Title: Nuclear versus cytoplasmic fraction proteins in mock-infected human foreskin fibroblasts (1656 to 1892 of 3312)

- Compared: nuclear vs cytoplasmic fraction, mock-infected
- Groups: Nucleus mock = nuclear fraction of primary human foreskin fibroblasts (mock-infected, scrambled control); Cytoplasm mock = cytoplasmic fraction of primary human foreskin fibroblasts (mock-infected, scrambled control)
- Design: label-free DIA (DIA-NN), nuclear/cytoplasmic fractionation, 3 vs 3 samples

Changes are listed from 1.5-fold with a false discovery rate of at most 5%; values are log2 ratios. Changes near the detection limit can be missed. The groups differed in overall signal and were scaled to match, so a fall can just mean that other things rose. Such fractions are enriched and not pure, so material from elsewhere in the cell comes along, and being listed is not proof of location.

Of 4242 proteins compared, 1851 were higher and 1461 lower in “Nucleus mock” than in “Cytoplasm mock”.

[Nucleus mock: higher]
gene_name	protein_name	log2_ratio	same_direction_in
RANGAP1	Ran GTPase-activating protein 1	+2.4	3/3
CNNM3	Metal transporter CNNM3	+2.4	3/3
MYL6B	Myosin light chain 6B	+2.4	3/3
GTF3C5	General transcription factor 3C polypeptide 5	+2.4	3/3
ATP6V1A	V-type proton ATPase catalytic subunit A	+2.4	3/3
ARMCX1	Armadillo repeat-containing X-linked protein 1	+2.4	3/3
API5	Apoptosis inhibitor 5	+2.4	3/3
GORASP1	Golgi reassembly-stacking protein 1	+2.4	3/3
MEPCE	7SK snRNA methylphosphate capping enzyme	+2.4	3/3
TMOD3	Tropomodulin-3	+2.4	3/3
EXD2	Exonuclease 3'-5' domain-containing protein 2	+2.4	3/3
RAVER1	Ribonucleoprotein PTB-binding 1	+2.4	3/3
SUPT5H	Transcription elongation factor SPT5	+2.4	3/3
SETX	Probable helicase senataxin	+2.4	3/3
INPP5A	Inositol polyphosphate-5-phosphatase A	+2.4	3/3
WDR55	WD repeat-containing protein 55	+2.4	3/3
NCOR1	Nuclear receptor corepressor 1	+2.4	3/3
TASOR2	Protein TASOR 2	+2.4	3/3
ARMCX2	Armadillo repeat-containing X-linked protein 2	+2.4	3/3
RPP14	Ribonuclease P protein subunit p14	+2.4	3/3
RBM15	RNA-binding protein 15	+2.4	3/3
MCM5	DNA replication licensing factor MCM5	+2.4	3/3
GOLIM4	Golgi integral membrane protein 4	+2.4	3/3
YPEL5	Protein yippee-like 5	+2.4	3/3
LAMTOR2	Ragulator complex protein LAMTOR2	+2.4	3/3
SYNCRIP	Heterogeneous nuclear ribonucleoprotein Q	+2.4	3/3
FKRP	Ribitol 5-phosphate transferase FKRP	+2.4	3/3
ARPC5L	Actin-related protein 2/3 complex subunit 5-like protein	+2.4	3/3
POLR2D	DNA-directed RNA polymerase II subunit RPB4	+2.4	3/3
PGAM5	Serine/threonine-protein phosphatase PGAM5, mitochondrial	+2.3	3/3
LAMTOR5	Ragulator complex protein LAMTOR5	+2.3	3/3
ATP6V1B2	V-type proton ATPase subunit B, brain isoform	+2.3	3/3
MED25	Mediator of RNA polymerase II transcription subunit 25	+2.3	3/3
TAF7	Transcription initiation factor TFIID subunit 7	+2.3	3/3
TMUB1	Transmembrane and ubiquitin-like domain-containing protein 1	+2.3	3/3
CABIN1	Calcineurin-binding protein cabin-1	+2.3	3/3
ENY2	Transcription and mRNA export factor ENY2	+2.3	3/3
KDELR3	ER lumen protein-retaining receptor 3	+2.3	3/3
POLR2J/POLR2J2/POLR2J3	DNA-directed RNA polymerase II subunit RPB11-a	+2.3	3/3
PGGT1B	Geranylgeranyl transferase type-1 subunit beta	+2.3	2/2
DDX49	Probable ATP-dependent RNA helicase DDX49	+2.3	3/3
TMBIM1	Protein lifeguard 3	+2.3	3/3
SLC30A6	Zinc transporter 6	+2.3	3/3
ATP6V1E1	V-type proton ATPase subunit E 1	+2.3	3/3
TANGO6	Transport and Golgi organization protein 6 homolog	+2.3	2/2
DIDO1	Death-inducer obliterator 1	+2.3	3/3
SMC1B	Structural maintenance of chromosomes protein 1B	+2.3	2/2
CTDSP1	Carboxy-terminal domain RNA polymerase II polypeptide A small phosphatase 1	+2.3	3/3
DHX15	ATP-dependent RNA helicase DHX15	+2.3	3/3
CHST14	Carbohydrate sulfotransferase 14	+2.3	3/3
TRRAP	Transformation/transcription domain-associated protein	+2.3	3/3
ZNHIT6	Box C/D snoRNA protein 1	+2.3	3/3
MYO18A	Unconventional myosin-XVIIIa	+2.3	3/3
GALNT16	Polypeptide N-acetylgalactosaminyltransferase 16	+2.3	3/3
CDC23	Cell division cycle protein 23 homolog	+2.3	3/3
GLCE	D-glucuronyl C5-epimerase	+2.3	3/3
ABCC1	Multidrug resistance-associated protein 1	+2.3	3/3
MCM4	DNA replication licensing factor MCM4	+2.3	3/3
ANAPC7	Anaphase-promoting complex subunit 7	+2.3	3/3
DSE	Dermatan-sulfate epimerase	+2.3	3/3
RBM4	RNA-binding protein 4	+2.3	3/3
ANAPC4	Anaphase-promoting complex subunit 4	+2.3	3/3
PTBP2	Polypyrimidine tract-binding protein 2	+2.3	3/3
RHBDD1	Rhomboid-related protein 4	+2.3	2/2
LSM2	U6 snRNA-associated Sm-like protein LSm2	+2.3	3/3
HS2ST1	Heparan sulfate 2-O-sulfotransferase 1	+2.3	3/3
MTCH1	Mitochondrial carrier homolog 1	+2.3	3/3
MUL1	Mitochondrial ubiquitin ligase activator of NFKB 1	+2.2	3/3
RP2	Protein XRP2	+2.2	3/3
RNF170	E3 ubiquitin-protein ligase RNF170	+2.2	3/3
MGAT4B	Alpha-1,3-mannosyl-glycoprotein 4-beta-N-acetylglucosaminyltransferase B	+2.2	3/3
ASF1A	Histone chaperone ASF1A	+2.2	3/3
MAEA	E3 ubiquitin-protein transferase MAEA	+2.2	3/3
SIPA1L1	Signal-induced proliferation-associated 1-like protein 1	+2.2	3/3
CDC27	Cell division cycle protein 27 homolog	+2.2	3/3
C6orf120	UPF0669 protein C6orf120	+2.2	3/3
RAI14	Ankycorbin	+2.2	3/3
SNAP23	Synaptosomal-associated protein 23	+2.2	3/3
EPPK1/PLEC	Epiplakin	+2.2	3/3
GPALPP1	GPALPP motifs-containing protein 1	+2.2	3/3
NBN	Nibrin	+2.2	3/3
PLPP1	Phospholipid phosphatase 1	+2.2	3/3
NSMCE3	Non-structural maintenance of chromosomes element 3 homolog	+2.2	3/3
SSRP1	FACT complex subunit SSRP1	+2.2	3/3
TBL1XR1	F-box-like/WD repeat-containing protein TBL1XR1	+2.2	3/3
MCM7	DNA replication licensing factor MCM7	+2.2	3/3
SCAF8	SR-related and CTD-associated factor 8	+2.2	3/3
AFF4	AF4/FMR2 family member 4	+2.2	3/3
WDR26	WD repeat-containing protein 26	+2.2	3/3
CD58	Lymphocyte function-associated antigen 3	+2.2	3/3
LEO1	RNA polymerase-associated protein LEO1	+2.2	3/3
HNRNPK	Heterogeneous nuclear ribonucleoprotein K	+2.2	3/3
PPWD1	Peptidylprolyl isomerase domain and WD repeat-containing protein 1	+2.2	3/3
ZDHHC8	Palmitoyltransferase ZDHHC8	+2.2	3/3
SUPT16H	FACT complex subunit SPT16	+2.2	3/3
PTRH1	Peptidyl-tRNA hydrolase	+2.2	3/3
EXTL2	Exostosin-like 2	+2.2	3/3
DDX41	Probable ATP-dependent RNA helicase DDX41	+2.2	3/3
PLD1	Phospholipase D1	+2.2	3/3
DAZAP1	DAZ-associated protein 1	+2.2	3/3
MICOS13	MICOS complex subunit MIC13	+2.2	3/3
VDAC1	Non-selective voltage-gated ion channel VDAC1	+2.2	3/3
MCM3	DNA replication licensing factor MCM3	+2.2	3/3
HEG1	Protein HEG homolog 1	+2.2	3/3
CEP192	Centrosomal protein of 192 kDa	+2.2	3/3
SNTB1	Beta-1-syntrophin	+2.2	3/3
PLEC	Plectin	+2.2	3/3
SETD2	Histone-lysine N-methyltransferase SETD2	+2.2	3/3
ATP6V1H	V-type proton ATPase subunit H	+2.1	3/3
RBM5	RNA-binding protein 5	+2.1	3/3
CCDC66	Coiled-coil domain-containing protein 66	+2.1	3/3
ZDHHC17	Palmitoyltransferase ZDHHC17	+2.1	3/3
BANF1	Barrier-to-autointegration factor	+2.1	3/3
CDC16	Cell division cycle protein 16 homolog	+2.1	3/3
TBL1Y/TBL1XR1	F-box-like/WD repeat-containing protein TBL1Y	+2.1	3/3
HEXIM1	Protein HEXIM1	+2.1	3/3
TGFBI	Transforming growth factor-beta-induced protein ig-h3	+2.1	3/3
DAG1	Dystroglycan 1	+2.1	3/3
RAB35	Ras-related protein Rab-35	+2.1	3/3

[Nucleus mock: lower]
gene	description	log2_ratio	same_direction_in
HSPH1	Heat shock protein 105 kDa	-2.1	3/3
HPRT1	Hypoxanthine-guanine phosphoribosyltransferase	-2.1	2/2
MRPL50	Large ribosomal subunit protein mL50	-2.1	2/2
ACTR10	Actin-related protein 10	-2.1	2/2
GNL1	Guanine nucleotide-binding protein-like 1	-2.1	3/3
PRAF2	PRA1 family protein 2	-2.1	3/3
PAFAH1B1	Platelet-activating factor acetylhydrolase IB subunit beta	-2.1	3/3
ATP5F1B	ATP synthase F(1) complex subunit beta, mitochondrial	-2.1	3/3
GYS1	Glycogen [starch] synthase, muscle	-2.1	3/3
YWHAE	14-3-3 protein epsilon	-2.1	3/3
IDH3B	Isocitrate dehydrogenase [NAD] subunit beta, mitochondrial	-2.1	2/2
PDIA5	Protein disulfide-isomerase A5	-2.1	3/3
KIFBP	KIF-binding protein	-2.1	3/3
ACO2	Aconitate hydratase, mitochondrial	-2.1	3/3
EHD4	EH domain-containing protein 4	-2.1	3/3
SLC39A11	Zinc transporter ZIP11	-2.1	2/2
CSE1L	Exportin-2	-2.1	3/3
HSD17B4	Peroxisomal multifunctional enzyme type 2	-2.1	3/3
RABGEF1	Rab5 GDP/GTP exchange factor	-2.1	3/3
RHOA	Transforming protein RhoA	-2.1	3/3
CLIC4	Chloride intracellular channel protein 4	-2.1	3/3
CISD2	CDGSH iron-sulfur domain-containing protein 2	-2.1	3/3
AKR1C3	Aldo-keto reductase family 1 member C3	-2.0	2/2
UAP1L1	UDP-N-acetylhexosamine pyrophosphorylase-like protein 1	-2.0	2/2
RAB5A	Ras-related protein Rab-5A	-2.0	3/3
GUSB	Beta-glucuronidase	-2.0	2/2
AEBP1	Adipocyte enhancer-binding protein 1	-2.0	3/3
STIP1	Stress-induced-phosphoprotein 1	-2.0	3/3
BAX	Apoptosis regulator BAX	-2.0	3/3
GET3	ATPase GET3	-2.0	3/3
VPS41	Vacuolar protein sorting-associated protein 41 homolog	-2.0	2/2
SCAMP3	Secretory carrier-associated membrane protein 3	-2.0	3/3
RAB3GAP2	Rab3 GTPase-activating protein non-catalytic subunit	-2.0	3/3
ABCE1	ATP-binding cassette sub-family E member 1	-2.0	3/3
H6PD	GDH/6PGL endoplasmic bifunctional protein	-2.0	3/3
FYCO1	FYVE and coiled-coil domain-containing protein 1	-2.0	3/3
AP3M1	AP-3 complex subunit mu-1	-2.0	3/3
HERC4	Probable E3 ubiquitin-protein ligase HERC4	-2.0	3/3
HSPA5	Endoplasmic reticulum chaperone BiP	-2.0	3/3
PRKACA/PRKACB	cAMP-dependent protein kinase catalytic subunit alpha	-2.0	3/3
SCAMP2	Secretory carrier-associated membrane protein 2	-2.0	3/3
TNPO3	Transportin-3	-2.0	3/3
MRPS23	Small ribosomal subunit protein mS23	-2.0	2/2
TOR1AIP2	Torsin-1A-interacting protein 2	-2.0	2/2
LAMC1	Laminin subunit gamma-1	-2.0	3/3
TGFB1I1	Transforming growth factor beta-1-induced transcript 1 protein	-2.0	3/3
TBC1D15	TBC1 domain family member 15	-2.0	2/2
DYNC1I2	Cytoplasmic dynein 1 intermediate chain 2	-2.0	3/3
SHMT2	Serine hydroxymethyltransferase, mitochondrial	-2.0	3/3
FUS	RNA-binding protein FUS	-2.0	3/3
ADSS2	Adenylosuccinate synthetase isozyme 2	-2.0	3/3
TMEM97	Sigma intracellular receptor 2	-2.0	2/2
GBA1	Lysosomal acid glucosylceramidase	-2.0	3/3
PRKACB	cAMP-dependent protein kinase catalytic subunit beta	-2.0	3/3
HSPBP1	Hsp70-binding protein 1	-2.0	3/3
PPP2R5E	Serine/threonine-protein phosphatase 2A 56 kDa regulatory subunit epsilon isoform	-2.0	3/3
TSFM	Elongation factor Ts, mitochondrial	-2.0	3/3
SERF2	Small EDRK-rich factor 2	-2.0	2/2
MTHFD1L	Monofunctional C1-tetrahydrofolate synthase, mitochondrial	-2.0	3/3
CCT4	T-complex protein 1 subunit delta	-2.0	3/3
EWSR1	RNA-binding protein EWS	-2.0	3/3
VASP	Vasodilator-stimulated phosphoprotein	-2.0	3/3
PLD3	5'-3' exonuclease PLD3	-2.0	3/3
ENDOG	Endonuclease G, mitochondrial	-2.0	3/3
VPS26C	Vacuolar protein sorting-associated protein 26C	-2.0	2/2
ME1	NADP-dependent malic enzyme	-2.0	2/2
MSL1	Male-specific lethal 1 homolog	-2.0	3/3
DBNL	Drebrin-like protein	-2.0	3/3
NAP1L4	Nucleosome assembly protein 1-like 4	-2.0	3/3
DCTD	Deoxycytidylate deaminase	-2.0	2/2
SRPRB	Signal recognition particle receptor subunit beta	-2.0	3/3
SACM1L	Phosphatidylinositol-3-phosphatase SAC1	-2.0	3/3
PCNP	PEST proteolytic signal-containing nuclear protein	-2.0	3/3
HSD17B10	3-hydroxyacyl-CoA dehydrogenase type-2	-2.0	3/3
ENAH	Protein enabled homolog	-2.0	3/3
SERPINB8	Serpin B8	-2.0	2/2
GSPT1/GSPT2	Eukaryotic peptide chain release factor GTP-binding subunit ERF3A	-2.0	2/2
ITGB1	Integrin beta-1	-2.0	3/3
PPP2R5D	Serine/threonine-protein phosphatase 2A 56 kDa regulatory subunit delta isoform	-2.0	3/3
WASHC5	WASH complex subunit 5	-2.0	3/3
NTMT1	N-terminal Xaa-Pro-Lys N-methyltransferase 1	-2.0	2/2
PCMT1	Protein-L-isoaspartate(D-aspartate) O-methyltransferase	-2.0	3/3
UBR4	E3 ubiquitin-protein ligase UBR4	-2.0	3/3
LPGAT1	Acyl-CoA:lysophosphatidylglycerol acyltransferase 1	-1.9	2/2
DLAT	Dihydrolipoyllysine-residue acetyltransferase component of pyruvate dehydrogenase complex, mitochondrial	-1.9	3/3
POR	NADPH--cytochrome P450 reductase	-1.9	3/3
BAG3	BAG family molecular chaperone regulator 3	-1.9	3/3
MRPL44	Large ribosomal subunit protein mL44	-1.9	2/2
EPHX1	Epoxide hydrolase 1	-1.9	2/2
CYTH3	Cytohesin-3	-1.9	3/3
SPART	Spartin	-1.9	2/2
VCL	Vinculin	-1.9	3/3
HSPA9	Stress-70 protein, mitochondrial	-1.9	3/3
ATG3	Ubiquitin-like-conjugating enzyme ATG3	-1.9	2/2
ACOT2/ACOT1	Acyl-coenzyme A thioesterase 2, mitochondrial	-1.9	3/3
RAB10	Ras-related protein Rab-10	-1.9	3/3
WASHC4	WASH complex subunit 4	-1.9	3/3
EIF4E	Eukaryotic translation initiation factor 4E	-1.9	3/3
CANX	Calnexin	-1.9	3/3
USP24	Ubiquitin carboxyl-terminal hydrolase 24	-1.9	2/2
CCT2	T-complex protein 1 subunit beta	-1.9	3/3
ALCAM	CD166 antigen	-1.9	2/2
ACBD3	Golgi resident protein GCP60	-1.9	3/3
ACTR1A	Alpha-centractin	-1.9	3/3
PRKDC	DNA-dependent protein kinase catalytic subunit	-1.9	3/3
PDXDC1	Pyridoxal-dependent decarboxylase domain-containing protein 1	-1.9	3/3
SLC39A14	Metal cation symporter ZIP14	-1.9	3/3
RAB21	Ras-related protein Rab-21	-1.9	3/3
FEN1	Flap endonuclease 1	-1.9	2/2
ADK	Adenosine kinase	-1.9	3/3
DYM	Dymeclin	-1.9	2/2
PGRMC1	Membrane-associated progesterone receptor component 1	-1.9	3/3
ARMC9	LisH domain-containing protein ARMC9	-1.9	3/3
RAB8A	Ras-related protein Rab-8A	-1.9	3/3
CTPS1	CTP synthase 1	-1.9	3/3
MRPS2	Small ribosomal subunit protein uS2m	-1.9	3/3
NAA50	N-alpha-acetyltransferase 50	-1.9	2/2
CD9	CD9 antigen	-1.9	3/3